## Proteome of gastrocnemius muscle from 1-week-old C57BL/6J mice (rows 1–436 of 6540)

The calf gastrocnemius muscle was taken from 1-week-old C57BL/6J mice of both sexes after saline perfusion. Proteins were measured by label-free data-independent acquisition mass spectrometry as part of a ten-organ atlas spanning infancy to adulthood.

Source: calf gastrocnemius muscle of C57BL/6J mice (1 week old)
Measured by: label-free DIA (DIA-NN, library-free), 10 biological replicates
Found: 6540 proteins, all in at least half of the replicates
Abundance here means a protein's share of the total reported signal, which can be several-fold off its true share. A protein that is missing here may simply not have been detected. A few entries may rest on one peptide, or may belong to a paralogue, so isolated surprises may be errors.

Acta1 (Actin, alpha skeletal muscle): 66000 ppm; Myl11 (Myosin regulatory light chain 11): 54000 ppm; Tpm1 (Tropomyosin alpha-1 chain): 50000 ppm; Myl1 (Myosin light chain 1/3, skeletal muscle isoform): 40000 ppm; Myh8 (Myosin-8): 35000 ppm; H2ax (Histone H2AX): 34000 ppm; Ckm (Creatine kinase M-type): 32000 ppm; Myl3 (Myosin light chain 3): 22000 ppm; Alb (Albumin): 19000 ppm; H4c1 (Histone H4): 16000 ppm; Tpm2 (Tropomyosin beta chain): 16000 ppm; Myh1 (Myosin-1): 11000 ppm; Tnnt3 (Troponin T, fast skeletal muscle): 11000 ppm; Myl4 (Myosin light chain 4): 9500 ppm; Aldoa (Fructose-bisphosphate aldolase A): 9300 ppm; Gapdh (Glyceraldehyde-3-phosphate dehydrogenase): 8700 ppm; Tnnc2 (Troponin C, skeletal muscle): 7800 ppm; Tnni2 (Troponin I, fast skeletal muscle): 7700 ppm; H3c1/H3c2 (Histone H3.1): 6900 ppm; H2bc18 (Histone H2B type 2-B): 5900 ppm.
H1-2 (Histone H1.2): 5900 ppm; Vim (Vimentin): 5800 ppm; Lgals1 (Galectin-1): 5600 ppm; Pygm (Glycogen phosphorylase, muscle form): 5000 ppm; Eef1a1 (Elongation factor 1-alpha 1): 4900 ppm; Ppia (Peptidyl-prolyl cis-trans isomerase A): 4800 ppm; Tpi1 (Triosephosphate isomerase): 4600 ppm; Atp5f1b (ATP synthase F(1) complex catalytic subunit beta, mitochondrial): 4200 ppm; Ak1 (Adenylate kinase isoenzyme 1): 4200 ppm; Myh13 (Myosin, heavy polypeptide 13, skeletal muscle): 4200 ppm; Atp2a1 (Sarcoplasmic/endoplasmic reticulum calcium ATPase 1): 4100 ppm; Col1a2 (Collagen alpha-2(I) chain): 4000 ppm; Ahnak (AHNAK nucleoprotein (desmoyokin)): 3900 ppm; Slc25a4 (ADP/ATP translocase 1): 3800 ppm; Eno3 (Beta-enolase): 3500 ppm; Casq1 (Calsequestrin-1): 3500 ppm; Col1a1 (Collagen alpha-1(I) chain): 3500 ppm; Ldha (L-lactate dehydrogenase A chain): 3500 ppm; H1-4 (Histone H1.4): 3400 ppm; Ywhae (14-3-3 protein epsilon): 3300 ppm.
Ca3 (Carbonic anhydrase 3): 2800 ppm; Cox6b1 (Cytochrome c oxidase subunit 6B1): 2700 ppm; H2ac4/H2ac6/H2ac7/… (Histone H2A type 1-B): 2600 ppm; Pkm (Pyruvate kinase PKM): 2500 ppm; Pgam2 (Phosphoglycerate mutase 2): 2400 ppm; Des (Desmin): 2400 ppm; Atp5f1a (ATP synthase F(1) complex subunit alpha, mitochondrial): 2400 ppm; Slc25a5 (ADP/ATP translocase 2): 2400 ppm; Myh4 (Myosin-4): 2400 ppm; Ldb3 (LIM domain-binding protein 3): 2300 ppm; Actb (Actin, cytoplasmic 1): 2200 ppm; Mdh2 (Malate dehydrogenase, mitochondrial): 2200 ppm; Cox4i1 (Cytochrome c oxidase subunit 4 isoform 1, mitochondrial): 2100 ppm; Cox5a (Cytochrome c oxidase subunit 5A, mitochondrial): 2100 ppm; Fabp3 (Fatty acid-binding protein, heart): 2100 ppm; Actn2 (Alpha-actinin-2): 2000 ppm; H1-5 (Histone H1.5): 2000 ppm; Calm1/Calm2/Calm3 (Calmodulin-1): 1900 ppm; Bin1 (Myc box-dependent-interacting protein 1): 1800 ppm; Tubb4b (Tubulin beta-4B chain): 1800 ppm.
Myh6 (Myosin-6): 1800 ppm; Atp5pd (ATP synthase peripheral stalk subunit d, mitochondrial): 1700 ppm; Hspa5 (Endoplasmic reticulum chaperone BiP): 1700 ppm; Myoz1 (Myozenin-1): 1600 ppm; Apoa1 (Apolipoprotein A-I): 1500 ppm; Casq2 (Calsequestrin-2): 1500 ppm; Rps27a (Ubiquitin-ribosomal protein eS31 fusion protein): 1500 ppm; Fabp4 (Fatty acid-binding protein, adipocyte): 1500 ppm; Tuba4a (Tubulin alpha-4A chain): 1500 ppm; Atp5pf (ATP synthase peripheral stalk subunit F6, mitochondrial): 1400 ppm; Mdh1 (Malate dehydrogenase, cytoplasmic): 1400 ppm; Afp (Alpha-fetoprotein): 1400 ppm; Hspa8 (Heat shock cognate 71 kDa protein): 1400 ppm; Ttn (Titin): 1400 ppm; Cycs (Cytochrome c, somatic): 1300 ppm; Tuba1a (Tubulin alpha-1A chain): 1300 ppm; Neb (Nebulin): 1300 ppm; Hspb1 (Heat shock protein beta-1): 1300 ppm; Cox5b (Cytochrome c oxidase subunit 5B, mitochondrial): 1300 ppm; Mtco2 (Cytochrome c oxidase subunit 2): 1300 ppm.
Hsp90ab1 (Heat shock protein HSP 90-beta): 1300 ppm; Lum (Lumican): 1300 ppm; Atp1b4 (Protein ATP1B4): 1300 ppm; Eif5a (Eukaryotic translation initiation factor 5A-1): 1300 ppm; Pdlim5 (PDZ and LIM domain protein 5): 1300 ppm; Eno1 (Alpha-enolase): 1200 ppm; Hspe1 (10 kDa heat shock protein, mitochondrial): 1200 ppm; Pgk1 (Phosphoglycerate kinase 1): 1200 ppm; Atp5f1d (ATP synthase F(1) complex subunit delta, mitochondrial): 1200 ppm; Hspd1 (60 kDa heat shock protein, mitochondrial): 1200 ppm; Cfl2 (Cofilin-2): 1200 ppm; Nme1 (Nucleoside diphosphate kinase A): 1200 ppm; Atp5me (ATP synthase F(0) complex subunit e, mitochondrial): 1200 ppm; Pfkm (ATP-dependent 6-phosphofructokinase, muscle type): 1200 ppm; Cox6c (Cytochrome c oxidase subunit 6C): 1100 ppm; Fhl1 (Four and a half LIM domains protein 1): 1100 ppm; Rplp2 (Large ribosomal subunit protein P2): 1100 ppm; Srl (Sarcalumenin): 1100 ppm; Sod1 (Superoxide dismutase [Cu-Zn]): 1100 ppm; Mpz (Myelin protein P0): 1100 ppm.
Pdia3 (Protein disulfide-isomerase A3): 1100 ppm; Mybpc1 (Myosin-binding protein C, slow-type): 1100 ppm; P4hb (Protein disulfide-isomerase): 1100 ppm; Myl6 (Myosin light polypeptide 6): 1100 ppm; Anxa5 (Annexin A5): 1100 ppm; Acadl (Long-chain specific acyl-CoA dehydrogenase, mitochondrial): 1100 ppm; Tf (Serotransferrin): 1000 ppm; Rps21 (Small ribosomal subunit protein eS21): 1000 ppm; Apobec2 (C->U-editing enzyme APOBEC-2): 1000 ppm; Vdac1 (Non-selective voltage-gated ion channel VDAC1): 1000 ppm; Atp5mf (ATP synthase F(0) complex subunit f, mitochondrial): 1000 ppm; Ywhaz (14-3-3 protein zeta/delta): 990 ppm; Tpm3 (Tropomyosin alpha-3 chain): 980 ppm; Lmna (Prelamin-A/C): 980 ppm; Hnrnpa2b1 (Heterogeneous nuclear ribonucleoproteins A2/B1): 970 ppm; Ndufa4 (Cytochrome c oxidase subunit NDUFA4): 970 ppm; Tubb5 (Tubulin beta-5 chain): 940 ppm; Dbi (Acyl-CoA-binding protein): 930 ppm; Idh3a (Isocitrate dehydrogenase [NAD] subunit alpha, mitochondrial): 920 ppm; Tubb6 (Tubulin beta-6 chain): 920 ppm.
Myom2 (Myomesin 2): 910 ppm; Uqcrb (Cytochrome b-c1 complex subunit 7): 900 ppm; Txn (Thioredoxin): 900 ppm; Serpina1d (Alpha-1-antitrypsin 1-4): 890 ppm; Tagln2 (Transgelin-2): 880 ppm; Actg2 (Actin, gamma-enteric smooth muscle): 870 ppm; Aco2 (Aconitate hydratase, mitochondrial): 870 ppm; Myh7 (Myosin-7): 870 ppm; Bgn (Biglycan): 860 ppm; Ttr (Transthyretin): 840 ppm; Eef1b (Elongation factor 1-beta): 830 ppm; Rps25 (Small ribosomal subunit protein eS25): 810 ppm; Calr (Calreticulin): 810 ppm; Myl2 (Myosin regulatory light chain 2, ventricular/cardiac muscle isoform): 810 ppm; Flnc (Filamin-C): 810 ppm; Rps28 (Small ribosomal subunit protein eS28): 800 ppm; Ywhah (14-3-3 protein eta): 800 ppm; Fmod (Fibromodulin): 780 ppm; Cs (Citrate synthase, mitochondrial): 780 ppm; Eef2 (Elongation factor 2): 780 ppm.
Tnnt1 (Troponin T, slow skeletal muscle): 770 ppm; Mbp (Myelin basic protein): 740 ppm; Slc25a3 (Solute carrier family 25 member 3): 730 ppm; Rps20 (Small ribosomal subunit protein uS10): 730 ppm; Mybpc2 (Myosin-binding protein C, fast-type): 730 ppm; Fkbp3 (Peptidyl-prolyl cis-trans isomerase FKBP3): 730 ppm; Cfl1 (Cofilin-1): 730 ppm; Rps19 (Small ribosomal subunit protein eS19): 720 ppm; H1-0 (Histone H1.0): 720 ppm; Park7 (Parkinson disease protein 7 homolog): 720 ppm; Cavin1 (Caveolae-associated protein 1): 710 ppm; S100a6 (Protein S100-A6): 710 ppm; Pfn1 (Profilin-1): 710 ppm; Gpi (Glucose-6-phosphate isomerase): 710 ppm; Atp5po (ATP synthase peripheral stalk subunit OSCP, mitochondrial): 700 ppm; Uqcrh (Cytochrome b-c1 complex subunit 6, mitochondrial): 700 ppm; Hsp90b1 (Endoplasmin): 700 ppm; Dcn (Decorin): 690 ppm; Mif (Macrophage migration inhibitory factor): 670 ppm; Banf1 (Barrier-to-autointegration factor): 670 ppm.
Tpm4 (Tropomyosin alpha-4 chain): 670 ppm; Apoa4 (Apolipoprotein A-IV): 670 ppm; Fabp5 (Fatty acid-binding protein 5): 650 ppm; Ahsg (Alpha-2-HS-glycoprotein): 650 ppm; Hnrnpk (Heterogeneous nuclear ribonucleoprotein K): 640 ppm; Hnrnpa3 (Heterogeneous nuclear ribonucleoprotein A3): 640 ppm; Ube2v2 (Ubiquitin-conjugating enzyme E2 variant 2): 640 ppm; Tppp3 (Tubulin polymerization-promoting protein family member 3): 640 ppm; Ndufs8 (NADH dehydrogenase [ubiquinone] iron-sulfur protein 8, mitochondrial): 630 ppm; Eef1d (Elongation factor 1-delta): 630 ppm; Cryab (Alpha-crystallin B chain): 630 ppm; Hmgb1 (High mobility group protein B1): 620 ppm; Got2 (Aspartate aminotransferase, mitochondrial): 610 ppm; Psap (Prosaposin): 610 ppm; Pvalb (Parvalbumin alpha): 600 ppm; Klhl41 (Kelch-like protein 41): 600 ppm; Actn4 (Alpha-actinin-4): 600 ppm; Prdx1 (Peroxiredoxin-1): 600 ppm; Rps12 (Small ribosomal subunit protein eS12): 600 ppm; Pgm1 (Phosphoglucomutase-1): 590 ppm.
Atp5pb (ATP synthase peripheral stalk subunit b, mitochondrial): 580 ppm; Nme2 (Nucleoside diphosphate kinase B): 580 ppm; Hint1 (Adenosine 5'-monophosphoramidase HINT1): 580 ppm; Col14a1 (Collagen alpha-1(XIV) chain): 580 ppm; Sdhb (Succinate dehydrogenase [ubiquinone] iron-sulfur subunit, mitochondrial): 580 ppm; Dlat (Dihydrolipoyllysine-residue acetyltransferase component of pyruvate dehydrogenase complex, mitochondrial): 580 ppm; Uqcrfs1 (Cytochrome b-c1 complex subunit Rieske, mitochondrial): 570 ppm; Idh2 (Isocitrate dehydrogenase [NADP], mitochondrial): 570 ppm; Anxa6 (Annexin A6): 570 ppm; Atp5f1c (ATP synthase F(1) complex subunit gamma, mitochondrial): 570 ppm; Cox7a2 (Cytochrome c oxidase subunit 7A2, mitochondrial): 570 ppm; Npm1 (Nucleophosmin): 560 ppm; Col6a2 (Collagen alpha-2(VI) chain): 560 ppm; Nlrp9a (NACHT, LRR and PYD domains-containing protein 9A): 550 ppm; Myl6b (Myosin light chain 6B): 550 ppm; Rpl12 (Large ribosomal subunit protein uL11): 550 ppm; Cyc1 (Cytochrome c1, heme protein, mitochondrial): 550 ppm; Hspa9 (Stress-70 protein, mitochondrial): 550 ppm; Cd36 (Platelet glycoprotein 4): 550 ppm; Hnrnpd (Heterogeneous nuclear ribonucleoprotein D0): 550 ppm.
Col6a1 (Collagen alpha-1(VI) chain): 540 ppm; Anxa2 (Annexin A2): 540 ppm; Acaa2 (3-ketoacyl-CoA thiolase, mitochondrial): 540 ppm; Trim72 (Tripartite motif-containing protein 72): 530 ppm; Srsf2 (Serine/arginine-rich splicing factor 2): 520 ppm; Rtn2 (Reticulon-2): 510 ppm; Fkbp1a (Peptidyl-prolyl cis-trans isomerase FKBP1A): 510 ppm; Tnni1 (Troponin I, slow skeletal muscle): 510 ppm; Rps9 (Small ribosomal subunit protein uS4): 510 ppm; Rcn3 (Reticulocalbin-3): 510 ppm; Naca (Nascent polypeptide-associated complex subunit alpha, muscle-specific form): 510 ppm; Tpt1 (Translationally-controlled tumor protein): 500 ppm; Pebp1 (Phosphatidylethanolamine-binding protein 1): 500 ppm; Calu (Calumenin): 500 ppm; Srsf3 (Serine/arginine-rich splicing factor 3): 490 ppm; Ckmt2 (Creatine kinase S-type, mitochondrial): 490 ppm; Anp32a (Acidic leucine-rich nuclear phosphoprotein 32 family member A): 480 ppm; Rps18 (Small ribosomal subunit protein uS13): 480 ppm; Pdlim3 (PDZ and LIM domain protein 3): 470 ppm; Atp2a3 (Sarcoplasmic/endoplasmic reticulum calcium ATPase 3): 470 ppm.
Uqcr10 (Cytochrome b-c1 complex subunit 9): 470 ppm; Rpsa (Small ribosomal subunit protein uS2): 470 ppm; Myl9 (Myosin regulatory light polypeptide 9): 470 ppm; Rpl27a (Large ribosomal subunit protein uL15): 470 ppm; Postn (Periostin): 460 ppm; Ndrg2 (Protein NDRG2): 460 ppm; Rpl22 (Large ribosomal subunit protein eL22): 460 ppm; Serpinh1 (Serpin H1): 450 ppm; Sepsecs (O-phosphoseryl-tRNA(Sec) selenium transferase): 450 ppm, seen in 9 of 10; Rhoa (Transforming protein RhoA): 450 ppm; Rtn4 (Reticulon-4): 450 ppm; Gpd1 (Glycerol-3-phosphate dehydrogenase [NAD(+)], cytoplasmic): 440 ppm; Actn3 (Alpha-actinin-3): 440 ppm; Uqcrc1 (Cytochrome b-c1 complex subunit 1, mitochondrial): 440 ppm; Ndufb8 (NADH dehydrogenase [ubiquinone] 1 beta subcomplex subunit 8, mitochondrial): 440 ppm; Dlst (Dihydrolipoyllysine-residue succinyltransferase component of 2-oxoglutarate dehydrogenase complex, mitochondrial): 440 ppm; Ywhag (14-3-3 protein gamma): 440 ppm; Tmem109 (Voltage-gated monoatomic cation channel TMEM109): 440 ppm; Tpm3-rs7 (Tropomyosin 3, related sequence 7): 440 ppm; Ndufb1 (NADH dehydrogenase [ubiquinone] 1 beta subcomplex subunit 1): 430 ppm.
Ndufb10 (NADH dehydrogenase [ubiquinone] 1 beta subcomplex subunit 10): 430 ppm; Hadhb (Trifunctional enzyme subunit beta, mitochondrial): 430 ppm; Atp5f1e (ATP synthase F(1) complex subunit epsilon, mitochondrial): 430 ppm; Pcbp1 (Poly(rC)-binding protein 1): 430 ppm; Atp2a2 (Sarcoplasmic/endoplasmic reticulum calcium ATPase 2): 430 ppm; Cav1 (Caveolin-1): 430 ppm; Atp1a2 (Sodium/potassium-transporting ATPase subunit alpha-2): 430 ppm; Pdha1 (Pyruvate dehydrogenase E1 component subunit alpha, somatic form, mitochondrial): 430 ppm; Prdx2 (Peroxiredoxin-2): 430 ppm; Msn (Moesin): 430 ppm; Hnrnpab (Heterogeneous nuclear ribonucleoprotein A/B): 420 ppm; Rps3 (Small ribosomal subunit protein uS3): 420 ppm; Rps3a (Small ribosomal subunit protein eS1): 420 ppm; Ptges3 (Prostaglandin E synthase 3): 420 ppm; Polrmt (DNA-directed RNA polymerase, mitochondrial): 410 ppm; Hadha (Trifunctional enzyme subunit alpha, mitochondrial): 410 ppm; Fbn1 (Fibrillin-1): 410 ppm; Ckmt1 (Creatine kinase U-type, mitochondrial): 410 ppm; Col6a3 (Collagen, type VI, alpha 3): 410 ppm; Atp5mk (ATP synthase F(0) complex subunit k, mitochondrial): 410 ppm.
Crip1 (Cysteine-rich protein 1): 400 ppm; Ckap4 (Cytoskeleton-associated protein 4): 400 ppm; Pdia6 (Protein disulfide-isomerase A6): 400 ppm; Ncl (Nucleolin): 400 ppm; Myom1 (Myomesin-1): 400 ppm; S100a11 (Protein S100-A11): 390 ppm; Ube2n (Ubiquitin-conjugating enzyme E2 N): 390 ppm; Rps16 (Small ribosomal subunit protein uS9): 390 ppm; Idh1 (Isocitrate dehydrogenase [NADP] cytoplasmic): 390 ppm; Myh2 (Myosin-2): 390 ppm; Rps15a (Small ribosomal subunit protein uS8): 390 ppm; Uqcrc2 (Cytochrome b-c1 complex subunit 2, mitochondrial): 380 ppm; Vdac2 (Non-selective voltage-gated ion channel VDAC2): 380 ppm; Anp32b (Acidic leucine-rich nuclear phosphoprotein 32 family member B): 380 ppm; Ppib (Peptidyl-prolyl cis-trans isomerase B): 380 ppm; Hspb2 (Heat shock protein beta-2): 380 ppm; Fus (RNA-binding protein FUS): 380 ppm; Klhl40 (Kelch-like protein 40): 370 ppm; Pafah1b2 (Platelet-activating factor acetylhydrolase IB subunit alpha2): 370 ppm; Rps13 (Small ribosomal subunit protein uS15): 370 ppm.
Gamt (Guanidinoacetate N-methyltransferase): 370 ppm; Eef1a2 (Elongation factor 1-alpha 2): 370 ppm; Prdx4 (Peroxiredoxin-4): 370 ppm; Ndufv2 (NADH dehydrogenase [ubiquinone] flavoprotein 2, mitochondrial): 370 ppm; Etfa (Electron transfer flavoprotein subunit alpha, mitochondrial): 370 ppm; Rps7 (Small ribosomal subunit protein eS7): 370 ppm; Rpl35a (Large ribosomal subunit protein eL33): 370 ppm; Uqcrq (Cytochrome b-c1 complex subunit 8): 360 ppm; Myh9 (Myosin-9): 360 ppm; Vcp (Transitional endoplasmic reticulum ATPase): 360 ppm; Vcl (Vinculin): 350 ppm; Acadm (Medium-chain specific acyl-CoA dehydrogenase, mitochondrial): 350 ppm; Etfb (Electron transfer flavoprotein subunit beta): 350 ppm; Crip2 (Cysteine-rich protein 2): 350 ppm; Myl12b (Myosin regulatory light chain 12B): 350 ppm; Marcks (Myristoylated alanine-rich C-kinase substrate): 350 ppm; Hadh (Hydroxyacyl-coenzyme A dehydrogenase, mitochondrial): 350 ppm; Eif4a1 (Eukaryotic initiation factor 4A-I): 340 ppm; Rps5 (Small ribosomal subunit protein uS7): 340 ppm; Ndufb6 (NADH dehydrogenase [ubiquinone] 1 beta subcomplex subunit 6): 340 ppm.
Rpl30 (Large ribosomal subunit protein eL30): 340 ppm; Rack1 (Small ribosomal subunit protein RACK1): 340 ppm; Ndufs4 (NADH dehydrogenase [ubiquinone] iron-sulfur protein 4, mitochondrial): 340 ppm; Glo1 (Lactoylglutathione lyase): 330 ppm; Stip1 (Stress-induced-phosphoprotein 1): 330 ppm; Hnrnpf (Heterogeneous nuclear ribonucleoprotein F): 330 ppm; Rpl35 (Large ribosomal subunit protein uL29): 330 ppm; Nek5 (Serine/threonine-protein kinase Nek5): 330 ppm; Rpl14 (Large ribosomal subunit protein eL14): 330 ppm; Myoz2 (Myozenin-2): 330 ppm; Ndufa7 (NADH dehydrogenase [ubiquinone] 1 alpha subcomplex subunit 7): 330 ppm; Fh (Fumarate hydratase, mitochondrial): 320 ppm; Eef1g (Elongation factor 1-gamma): 320 ppm; Pdlim1 (PDZ and LIM domain protein 1): 320 ppm; Sptan1 (Spectrin alpha chain, non-erythrocytic 1): 320 ppm; Ndufa13 (NADH dehydrogenase [ubiquinone] 1 alpha subcomplex subunit 13): 320 ppm; St13 (Hsc70-interacting protein): 320 ppm; Pdhb (Pyruvate dehydrogenase E1 component subunit beta, mitochondrial): 320 ppm; Rpl13 (Large ribosomal subunit protein eL13): 320 ppm; Atox1 (Copper transport protein ATOX1): 320 ppm.
Ndufv3 (NADH dehydrogenase [ubiquinone] flavoprotein 3, mitochondrial): 320 ppm; Rpl6 (Large ribosomal subunit protein eL6): 320 ppm; Rps4x (Small ribosomal subunit protein eS4): 320 ppm; Myh3 (Myosin-3): 310 ppm; Cox7c (Cytochrome c oxidase subunit 7C, mitochondrial): 310 ppm; Sucla2 (Succinate--CoA ligase [ADP-forming] subunit beta, mitochondrial): 310 ppm; Acsl1 (Long-chain-fatty-acid--CoA ligase 1): 310 ppm; Akr1b1 (Aldo-keto reductase family 1 member B1): 310 ppm; Hspb6 (Heat shock protein beta-6): 310 ppm; Rpl27 (Large ribosomal subunit protein eL27): 310 ppm; Rpl34 (Large ribosomal subunit protein eL34): 310 ppm; Prkar1a (cAMP-dependent protein kinase type I-alpha regulatory subunit): 310 ppm; Acat1 (Acetyl-CoA acetyltransferase, mitochondrial): 310 ppm; Arl6ip5 (PRA1 family protein 3): 310 ppm; Rpl10a (Large ribosomal subunit protein uL1): 310 ppm; Srsf1 (Serine/arginine-rich splicing factor 1): 310 ppm; H1-1 (Histone H1.1): 300 ppm; Ywhab (14-3-3 protein beta/alpha): 300 ppm; Rpl18 (Large ribosomal subunit protein eL18): 300 ppm; Rac1 (Ras-related C3 botulinum toxin substrate 1): 300 ppm.
Ogn (Mimecan): 300 ppm; Serbp1 (SERPINE1 mRNA-binding protein 1): 300 ppm; Clta (Clathrin light chain A): 300 ppm; H2az1/H2az2 (Histone H2A.Z): 300 ppm; Plec (Plectin): 300 ppm; Ndufa2 (NADH dehydrogenase [ubiquinone] 1 alpha subcomplex subunit 2): 300 ppm; Suclg1 (Succinate--CoA ligase [ADP/GDP-forming] subunit alpha, mitochondrial): 300 ppm; Serpina1c (Alpha-1-antitrypsin 1-3): 290 ppm; Prx (Periaxin): 290 ppm; Pdlim7 (PDZ and LIM domain protein 7): 290 ppm; Hspb7 (Heat shock protein beta-7): 290 ppm; Arhgdia (Rho GDP-dissociation inhibitor 1): 290 ppm; Fth1 (Ferritin heavy chain): 290 ppm; Rps14 (Small ribosomal subunit protein uS11): 280 ppm; Abracl (Costars family protein ABRACL): 280 ppm; Cnbp (CCHC-type zinc finger nucleic acid binding protein): 280 ppm; Col4a2 (Collagen alpha-2(IV) chain): 280 ppm; Ndufb3 (NADH dehydrogenase [ubiquinone] 1 beta subcomplex subunit 3): 280 ppm; Rbm3 (RNA-binding protein 3): 280 ppm; Ssr1 (Translocon-associated protein subunit alpha): 280 ppm.
Vapa (Vesicle-associated membrane protein-associated protein A): 280 ppm; Rps10 (Small ribosomal subunit protein eS10): 280 ppm; Gyg1 (Glycogenin-1): 280 ppm; Rpl13a (Large ribosomal subunit protein uL13): 280 ppm; Pgam1 (Phosphoglycerate mutase 1): 280 ppm; Psip1 (PC4 and SFRS1-interacting protein): 280 ppm; Rpl11 (Large ribosomal subunit protein uL5): 270 ppm; 2210010C04Rik (RIKEN cDNA 2210010C04 gene): 270 ppm; Obscn (Obscurin): 270 ppm; Col15a1 (Collagen alpha-1(XV) chain): 270 ppm; Rps6 (Small ribosomal subunit protein eS6): 270 ppm; Ptms (Parathymosin): 270 ppm; Rpl7 (Large ribosomal subunit protein uL30): 270 ppm; Rplp0 (Large ribosomal subunit protein uL10): 270 ppm; Ryr2 (Ryanodine receptor 2): 270 ppm; Mfap5 (Microfibrillar-associated protein 5): 270 ppm; Wdr1 (WD repeat-containing protein 1): 270 ppm; Ndufs6 (NADH dehydrogenase [ubiquinone] iron-sulfur protein 6, mitochondrial): 270 ppm; Hnrnpu (Heterogeneous nuclear ribonucleoprotein U): 270 ppm; Cavin2 (Caveolae-associated protein 2): 270 ppm.
Nid1 (Nidogen-1): 270 ppm; Rpl19 (Large ribosomal subunit protein eL19): 260 ppm; Ndufs1 (NADH-ubiquinone oxidoreductase 75 kDa subunit, mitochondrial): 260 ppm; Ndufs5 (NADH dehydrogenase [ubiquinone] iron-sulfur protein 5): 260 ppm; Prdx5 (Peroxiredoxin-5, mitochondrial): 260 ppm; Rpl8 (Large ribosomal subunit protein uL2): 260 ppm; Rps2 (Small ribosomal subunit protein uS5): 260 ppm; Ppp2r1a (Serine/threonine-protein phosphatase 2A 65 kDa regulatory subunit A alpha isoform): 260 ppm; Rpl4 (Large ribosomal subunit protein uL4): 260 ppm; Slc25a11 (Mitochondrial 2-oxoglutarate/malate carrier protein): 260 ppm; Rps8 (Small ribosomal subunit protein eS8): 260 ppm; Ybx3 (Y-box-binding protein 3): 260 ppm; Map4 (Microtubule-associated protein 4): 260 ppm; Itgb1 (Integrin beta-1): 260 ppm; Atp5mg (ATP synthase F(0) complex subunit g, mitochondrial): 260 ppm; Dld (Dihydrolipoyl dehydrogenase, mitochondrial): 260 ppm; Fbp2 (Fructose-1,6-bisphosphatase isozyme 2): 260 ppm; Coq9 (Ubiquinone biosynthesis protein COQ9, mitochondrial): 250 ppm; Gdi2 (Rab GDP dissociation inhibitor beta): 250 ppm; Tubb2a (Tubulin beta-2A chain): 250 ppm.
Rpl7a (Large ribosomal subunit protein eL8): 250 ppm; Hmgb2 (High mobility group protein B2): 250 ppm; Slc25a12 (Electrogenic aspartate/glutamate antiporter SLC25A12, mitochondrial): 250 ppm; Ran (GTP-binding nuclear protein Ran): 250 ppm; Atp5if1 (ATPase inhibitor, mitochondrial): 250 ppm; Myot (Myotilin): 250 ppm; Pacsin3 (Protein kinase C and casein kinase II substrate protein 3): 250 ppm; Dnttip2 (Deoxynucleotidyltransferase terminal-interacting protein 2): 250 ppm; Ywhaq (14-3-3 protein theta): 250 ppm; Rpl10 (Large ribosomal subunit protein uL16): 250 ppm; Ogdh (2-oxoglutarate dehydrogenase complex component E1): 250 ppm; Lamc1 (Laminin subunit gamma-1): 250 ppm; Rpl26 (Large ribosomal subunit protein uL24): 250 ppm; Bsg (Basigin): 250 ppm; Lamb1 (Laminin subunit beta-1): 250 ppm; Rps26 (Small ribosomal subunit protein eS26): 250 ppm; Rpl23 (Large ribosomal subunit protein uL14): 240 ppm; Rpl36 (Large ribosomal subunit protein eL36): 240 ppm; Sdha (Succinate dehydrogenase [ubiquinone] flavoprotein subunit, mitochondrial): 240 ppm; Pbxip1 (Pre-B-cell leukemia transcription factor-interacting protein 1): 240 ppm.
Hspb8 (Heat shock protein beta-8): 240 ppm; Hnrnph1 (Heterogeneous nuclear ribonucleoprotein H): 240 ppm; Rps17 (Small ribosomal subunit protein eS17): 240 ppm; Idh3b (Isocitrate dehydrogenase): 240 ppm; Sumo2 (Small ubiquitin-related modifier 2): 240 ppm; Pafah1b3 (Platelet-activating factor acetylhydrolase IB subunit alpha1): 240 ppm; Prdx6 (Peroxiredoxin-6): 240 ppm; Nap1l4 (Nucleosome assembly protein 1-like 4): 240 ppm; Tnxb (Tenascin XB): 240 ppm; Kera (Keratocan): 240 ppm; Cox7a1 (Cytochrome c oxidase subunit 7A1, mitochondrial): 240 ppm; Chchd3 (MICOS complex subunit Mic19): 230 ppm; Ugp2 (UTP--glucose-1-phosphate uridylyltransferase): 230 ppm; Rpl9 (Large ribosomal subunit protein uL6): 230 ppm; G3bp1 (Ras GTPase-activating protein-binding protein 1): 230 ppm; Rps11 (Small ribosomal subunit protein uS17): 230 ppm.

Contractile proteins dominate, led by skeletal actin, myosin light chains, tropomyosins and fast-type troponins, together with creatine kinase M and glycolytic enzymes. The perinatal heavy chain Myh8 ranks well above the adult fast isoform Myh1, as expected at this age. Albumin shows that some blood plasma remained after perfusion.